## TGH, G patch domain-containing protein TGH, Arabidopsis thaliana

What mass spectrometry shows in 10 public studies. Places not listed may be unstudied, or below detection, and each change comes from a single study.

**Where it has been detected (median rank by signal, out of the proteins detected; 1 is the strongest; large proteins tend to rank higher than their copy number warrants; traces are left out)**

• seedling — no. 2800 of 5800 (3 studies, 960 to 3800)
• whole plant — no. 6600 of 10000 (1 study)

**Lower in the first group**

• 24 h white light vs 0 h (etiolated) — whole seedlings of Arabidopsis thaliana Col-0 grown 3 days in the dark — 2.3x (n=3)
• lincomycin vs untreated, in Col-0 — 6-day-old Arabidopsis thaliana Col-0 seedlings — quantified only in Col-0 control (n=3)
• lincomycin vs untreated, in gun1-102 mutant — 6-day-old Arabidopsis thaliana gun1-102 mutant seedlings — quantified only in gun1 control (n=3)

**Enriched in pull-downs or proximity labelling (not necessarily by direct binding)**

• MKK2-TurboID pull-down vs TurboID alone — streptavidin-enriched biotinylated proteins from aerial parts of estradiol-induced transgenic Arabidopsis thaliana plants — 5.6x (n=3)
• TML-AP-2μ-linker-GFP pull-down vs Col-0 control pull-down — anti-GFP pull-downs from 5-day-old Arabidopsis thaliana seedlings — 4.5x (n=3)
• ACINUS-TurboID vs TurboID-YFP control — streptavidin pull-downs from 10-day-old Arabidopsis thaliana seedlings — 19x (n=3)
• ACINUSΔRSB-TurboID vs TurboID-YFP control — streptavidin pull-downs from 10-day-old Arabidopsis thaliana seedlings — 3.1x (n=3)
• PININ-TurboID vs TurboID-YFP control — streptavidin pull-downs from 10-day-old Arabidopsis thaliana seedlings — 5.8x (n=3)
• SR45-TurboID vs TurboID-YFP control — streptavidin pull-downs from 10-day-old Arabidopsis thaliana seedlings — 29x (n=3)
• RSB-TurboID pull-down vs YFP-TurboID control — streptavidin pull-downs from biotin-treated Arabidopsis thaliana seedlings expressing TurboID fusions — 6.8x (n=3)
• TGH-TurboID pull-down vs YFP-TurboID control — streptavidin pull-downs from biotin-treated Arabidopsis thaliana seedlings expressing TurboID fusions — 140x (n=3)

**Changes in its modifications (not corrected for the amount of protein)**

• S725 and/or S728 phosphorylation (Q8GXN9): phosphite vs phosphate-starved — Arabidopsis thaliana suspension cell cultures — 2.1x lower (n=3)